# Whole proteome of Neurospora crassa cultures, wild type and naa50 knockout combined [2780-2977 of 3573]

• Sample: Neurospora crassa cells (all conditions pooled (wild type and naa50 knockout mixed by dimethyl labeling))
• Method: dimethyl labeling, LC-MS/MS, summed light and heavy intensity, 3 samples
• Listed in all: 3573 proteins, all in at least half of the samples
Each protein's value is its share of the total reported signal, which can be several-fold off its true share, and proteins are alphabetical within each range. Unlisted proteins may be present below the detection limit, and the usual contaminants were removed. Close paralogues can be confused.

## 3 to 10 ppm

| gene | accession | description |
| --- | --- | --- |
| amyc | Q7SH40 | LIM and Rho-GAP domain-containing protein |
| atp23 | Q7RYM1 | Mitochondrial inner membrane protease atp23 |
| camk-3 | Q7SBJ3 | Calcium/calmodulin-dependent protein kinase |
| cdc24 | Q7S4Y3 | Rho guanyl nucleotide exchange factor |
| cnxG | Q7SGP0 | Molybdopterin synthase sulfur carrier subunit |
| cpc-3 | Q1K849 | Cpc-3 protein |
| crf4-2 | Q7RXP4 | DDT domain-containing protein |
| csn-3 | Q7S7G7 | COP9 signalosome complex subunit 3 |
| csy | Q7S6N4 | Chalcone synthase |
| cwc-21 | Q7RYH7 | Pre-mRNA-splicing factor cwc-21 |
| dim-8 | Q7S9R0 | DNA damage-binding protein 1 |
| fmn1 | Q6M923 | Riboflavin kinase |
| gel-5 | Q1K8K4 | 1,3-beta-glucanosyltransferase |
| gpit-1 | Q7S616 | GPI transamidase component GPI16 |
| hat-1 | Q7RYU8 | Histone acetyltransferase type B catalytic subunit |
| iml2 | Q7SA06 | Inclusion body clearance protein iml2 |
| LSM3 | Q7S1Q3 | U6 snRNA-associated Sm-like protein LSm3 |
| mcd-4 | Q7SAP1 | GPI ethanolamine phosphate transferase 1 |
| mig-8 | Q7RX22 | Pirin |
| msp-7 | Q7SHY8 | Pre-mRNA-splicing factor isy1 |
| mus-51 | Q7SA95 | ATP-dependent DNA helicase II subunit 1 |
| NCU00035 | U9WGL4 | O-acyltransferase |
| NCU00042 | Q7RWS9 | Selenoprotein domain-containing protein |
| NCU00117 | Q7RYL2 | Exocyst complex component SEC15 |
| NCU00132 | Q7RWW1 | CENP-V/GFA domain-containing protein |
| NCU00226 | Q7RZY5 | MFS transporter |
| NCU00278 | Q7RZT6 | NADH dehydrogenase [ubiquinone] 1 alpha subcomplex subunit |
| NCU00287 | Q7RZS7 | HeLo domain-containing protein |
| NCU00320 | U9W385 | USP domain-containing protein |
| NCU00333 | U9W8J7 | ADP-ribosylation factor family protein |
| NCU00378 | Q7RYT1 | Aldehyde dehydrogenase |
| NCU00411 | Q7RYQ0 | DUF1770-domain-containing protein |
| NCU00419 | Q7RYP4 | DNA-directed RNA polymerase I and III polypeptide |
| NCU00446 | Q7RXZ8 | Acetoacetyl-CoA synthase |
| NCU00498 | Q7RW32 | Molybdenum cofactor biosynthesis protein 1 B |
| NCU00527 | Q7SDL7 | Mitochondrial genome maintenance protein Mgr2 |
| NCU00535 | Q7SDK9 | Alanyl-tRNA synthetase |
| NCU00611 | Q7SI40 | EST1_DNA_bind domain-containing protein |
| NCU00753 | Q7SDS0 | Uncharacterized protein |
| NCU00794 | Q7SFT7 | Ribosome biogenesis protein Rsa4 |
| NCU00931 | V5IQZ1 | Lysyl-tRNA synthetase, variant |
| NCU00965 | Q7SGF7 | Signal peptidase complex subunit 2 |
| NCU00968 | V5IR97 | SIL1 |
| NCU01060 | Q1K8A7 | Uncharacterized protein |
| NCU01143 | F5HH60 | DEAD/DEAH box helicase |
| NCU01202 | Q1K840 | Protein BIG1 |
| NCU01211 | Q1K834 | T5orf172 domain-containing protein |
| NCU01307 | Q1K7V9 | Uncharacterized protein |
| NCU01339 | Q1K7T7 | Alpha/beta-hydrolase |
| NCU01362 | Q1K6N4 | INO80 chromatin remodeling complex |
| NCU01510 | Q1K5K5 | Meiotically up-regulated 190 protein |
| NCU01595 | F5HCE4 | DDB1- and CUL4-associated factor 13 |
| NCU01611 | Q1K558 | Carnitine acetyl transferase |
| NCU01720 | Q1K4T9 | Glyco_hydro_cc domain-containing protein |
| NCU01772 | Q1K5Q5 | DNA-directed RNA polymerase subunit beta |
| NCU01785 | Q1K4Q9 | DNA-directed RNA polymerase III subunit RPC9 |
| NCU01817 | Q1K534 | DIL and Ankyrin domain-containing protein |
| NCU01990 | Q7SFP1 | UPF0016 domain-containing protein |
| NCU01991 | Q7SFP0 | Myb-like domain-containing protein |
| NCU02152 | V5IQ03 | RRM domain-containing protein |
| NCU02153 | Q7SER3 | UBX domain-containing protein |
| NCU02244 | Q7S435 | C2 domain-containing protein |
| NCU02335 | V5IKM1 | Short chain dehydrogenase |
| NCU02344 | Q7S411 | Fungal cellulose binding domain-containing protein |
| NCU02367 | Q7S4V9 | HAD_SAK_1 domain-containing protein |
| NCU02396 | Q7S4N9 | Sulfhydryl oxidase |
| NCU02497 | Q7SG67 | DNA polymerase V |
| NCU02553 | Q7SHR2 | DUF3752 domain-containing protein |
| NCU02576 | V5IQT2 | C6 finger domain-containing protein, variant |
| NCU02644 | V5IQU8 | DUF8032 domain-containing protein |
| NCU02706 | Q7SH23 | Golgi SNAP receptor complex member 1 |
| NCU03129 | Q7SFW6 | Threonyl-tRNA synthetase |
| NCU03137 | Q7SDV3 | Nuclear elongation and deformation protein 1 |
| NCU03168 | Q7SEW4 | Aspartic-type endopeptidase |
| NCU03186 | Q7SGY2 | Ankyrin repeat and BTB/POZ domain-containing protein |
| NCU03223 | V5IRL2 | sn-1,2-diacylglycerol cholinephosphotransferase, variant |
| NCU03274 | V5IR20 | zf-LYAR domain-containing protein |
| NCU03280 | Q7SDX5 | NUDIX domain-containing protein |
| NCU03329 | Q1K4Q0 | Uncharacterized protein |
| NCU03332 | Q1K4P7 | 3-oxoacyl-(Acyl-carrier-protein) reductase |
| NCU03480 | Q1K508 | TAF4 domain-containing protein |
| NCU03517 | Q7RVN5 | Ski8 |
| NCU03538 | F5HBP0 | Deoxyribonuclease tatD |
| NCU03542 | Q1K5D3 | Enoyl-CoA hydratase/isomerase |
| NCU03667 | Q1K815 | TeaA receptor TeaR |
| NCU03752 | Q1K7C1 | EBP domain-containing protein |
| NCU03818 | Q1K7F7 | Phospholipid-transporting ATPase |
| NCU03837 | Q7S744 | Snf1 kinase complex beta-subunit Gal83 |
| NCU03887 | Q7RZE0 | CreD protein |
| NCU03892 | Q7RZD5 | RSC complex subunit Rsc9 |
| NCU03913 | Q1K5Z8 | 2-oxoisovalerate dehydrogenase beta subunit |
| NCU03955 | Q7RZB3 | Phospholipase |
| NCU03993 | Q7RXJ0 | ANK_REP_REGION domain-containing protein |
| NCU04009 | Q1K617 | Exosome complex exonuclease Rrp4 |
| NCU04196 | Q7S7Q5 | tRNA (Adenine-N(1)-)-methyltransferase catalytic subunit trm61 |
| NCU04363 | Q7RWR7 | Uncharacterized protein |
| NCU04526 | Q7RY37 | SGNH_hydro domain-containing protein |
| NCU04598 | Q1K6C1 | CCZ1/INTU/HSP4 first Longin domain-containing protein |
| NCU04673 | Q1K6F1 | C2H2 finger domain-containing protein |
| NCU04713 | Q7S647 | CHY-type domain-containing protein |
| NCU04724 | Q7S6I0 | VHS domain-containing protein |
| NCU04750 | Q7S6A3 | Uncharacterized protein |
| NCU04786 | Q7S6P9 | SNF2 family helicase/ATPase |
| NCU04789 | Q7S6P6 | RanGTP-binding protein |
| NCU04794 | Q7S6P1 | Tudor domain-containing protein |
| NCU04855 | Q7S389 | C2HC5 finger protein |
| NCU05079 | Q7RWK5 | MFS peptide transporter |
| NCU05117 | Q1K5M2 | DUF1716 domain-containing protein |
| NCU05231 | Q7S8H7 | ER membrane protein complex subunit 4 |
| NCU05233 | Q7S8H5 | Ribosome biogenesis protein NOP53 |
| NCU05244 | Q7S8U1 | Thioesterase |
| NCU05267 | Q7S858 | Nonsense-mediated mRNA decay factor |
| NCU05272 | Q7S8L1 | TBC domain-containing protein |
| NCU05319 | Q7S8L5 | LysM domain-containing protein |
| NCU05364 | Q1K8L1 | Tyrosine-protein phosphatase non-receptor type 6 |
| NCU05943 | Q7S2D5 | TFIIS central domain-containing protein |
| NCU05970 | Q7RU12 | BHLH domain-containing protein |
| NCU06051 | Q7S4Z9 | Cytochrome b5 heme-binding domain-containing protein |
| NCU06131 | Q7S5F7 | Tip elongation aberrant protein 3 |
| NCU06220 | U9W2W2 | Uncharacterized protein |
| NCU06223 | Q7SBT2 | Proteophosphoglycan 5 |
| NCU06315 | V5IP13 | Kinase |
| NCU06332 | Q7SA99 | Alpha/beta hydrolase |
| NCU06490 | Q7RYI4 | Phytanoyl-CoA dioxygenase |
| NCU06496 | Q7RYH9 | Urb2 domain-containing protein |
| NCU06536 | V5IMA1 | Serine-threonine rich protein |
| NCU06708 | Q1K6Y2 | Protein transporter sec22 |
| NCU06803 | Q7SCH4 | Glutamate decarboxylase |
| NCU06856 | Q1K8J9 | Ubiquitin fusion degradation protein |
| NCU06895 | Q7S3F8 | Cytochrome P450 4A5 |
| NCU06999 | V5IMN0 | VASt domain-containing protein |
| NCU07058 | Q7S5V9 | Small nucleolar ribonucleoprotein complex subunit Utp14 |
| NCU07060 | Q7S5V7 | RING-type domain-containing protein |
| NCU07332 | Q7SA31 | FAD/NAD(P)-binding domain-containing protein |
| NCU07395 | V5IQW4 | DNA-binding protein SMUBP-2, variant |
| NCU07737 | Q7S0V5 | Salicylate hydroxylase |
| NCU07784 | Q1K681 | SAM binding domain-containing protein |
| NCU07793 | Q1K636 | Mitochondrial fusion and transport protein Ugo1 |
| NCU07931 | Q7S9Y7 | Glyoxylate reductase |
| NCU07949 | V5IM83 | Uncharacterized protein |
| NCU07998 | Q7SAP2 | DNA polymerase delta subunit 3 |
| NCU08363 | Q7SGQ2 | Mannose-P-dolichol utilization defect 1 protein homolog |
| NCU08374 | Q7SGP1 | Uncharacterized protein |
| NCU08541 | Q7SBK9 | Uncharacterized protein |
| NCU08565 | Q7SB29 | NACHT domain-containing protein |
| NCU08600 | Q7SDG2 | Karyogamy protein |
| NCU08609 | Q7SFK9 | Post-GPI attachment to proteins factor 3 |
| NCU08648 | Q7S8Q5 | Nuclease PA3 |
| NCU08772 | Q1K4U8 | Cyclin-dependent protein kinase complex component |
| NCU08968 | Q7S7E6 | rRNA adenine N(6)-methyltransferase |
| NCU08995 | U9WH41 | Dual specificity phosphatase |
| NCU09017 | Q7S0R6 | Uncharacterized protein |
| NCU09088 | Q7SFR2 | CREG-like beta-barrel domain-containing protein |
| NCU09108 | V5IPM0 | DUF2406 domain-containing protein |
| NCU09217 | Q1K6C8 | Golgi reassembly stacking protein |
| NCU09308 | Q7SD85 | tRNA N6-adenosine threonylcarbamoyltransferase, mitochondrial |
| NCU09312 | Q1K901 | Di-trans,poly-cis-decaprenylcistransferase |
| NCU09381 | Q7SCW3 | RWD domain-containing protein |
| NCU09425 | Q7S0S2 | Cellobionic acid phosphorylase |
| NCU09437 | Q7S1X8 | U3 small nucleolar RNA-associated protein 22 |
| NCU09449 | Q7S0G4 | mRNA_triPase domain-containing protein |
| NCU09521 | Q7S1P4 | Ribosome biogenesis protein |
| NCU09658 | Q7S265 | TPR_REGION domain-containing protein |
| NCU09756 | Q7S0W1 | ATP-dependent RNA helicase |
| NCU09798 | Q7S5S3 | Aryl-alcohol dehydrogenase |
| NCU09871 | Q7S5W4 | Centrin 3 |
| NCU09972 | Q7S0L4 | DUF1691 domain-containing protein |
| NCU10012 | Q7S0J4 | Uncharacterized protein |
| NCU10028 | Q7S0F0 | Bax Inhibitor family protein |
| NCU10035 | Q7S0A0 | Chorismate synthase protein |
| NCU10237 | V5IMJ9 | Glycerophosphoryl diester phosphodiesterase |
| NCU10518 | V5ILB6 | General stress response protein Whi2 |
| NCU10618 | A7UWQ5 | AP complex subunit sigma |
| NCU10905 | A7UWG5 | SH3 domain-containing protein |
| NCU11098 | A7UWC7 | UPF0052 domain-containing protein |
| NCU11102 | A7UX48 | SCJ1 |
| NCU11234 | A7UW46 | Translation initiation protein Sua5 |
| NCU11279 | A7UWF6 | Glutamyl-tRNA synthetase |
| NCU11282 | A7UWE5 | Acyltransferase |
| NCU16329 | V5IQH8 | CHCH domain-containing protein |
| ndh-6 | P0CY45 | NADH-ubiquinone oxidoreductase chain 6 |
| nit-10 | Q7RZ10 | Nitrate/nitrite transporter |
| nop-16 | Q7S0I1 | Nucleolar protein 16 |
| nop9 | Q7S5H0 | Nucleolar protein 9 |
| pan-2 | Q7S084 | 3-methyl-2-oxobutanoate hydroxymethyltransferase |
| ppi-1 | Q7SF72 | Peptidyl-prolyl cis-trans isomerase-like 1 |
| preg | Q06712 | Nuc-1 negative regulatory protein preg |
| prr-1 | Q7S532 | pH-response regulator protein palA/prr-1 |
| pxr-1 | Q7SHT5 | Protein pxr-1 |
| rbg-52 | Q7SGE1 | Ribosome biogenesis protein nsa2 |
| rgf3 | V5IRC7 | Rho guanyl nucleotide exchange factor, variant |
| sec11 | Q7RY44 | Signal peptidase complex catalytic subunit sec11 |
| stk-58 | V5IP70 | Protein-serine/threonine kinase |
| stk-6 | V5IQ19 | Serine/threonine-protein kinase 24, variant |
| trm8 | Q7RZC1 | tRNA (guanine-N(7)-)-methyltransferase |
| tsp-2 | Q9P6Y2 | Probable tRNA-splicing endonuclease subunit tsp-2 |
| vrg-4 | Q7SBC5 | GDP-mannose transporter |
| xyk-1 | A7UWY8 | D-xylulose kinase |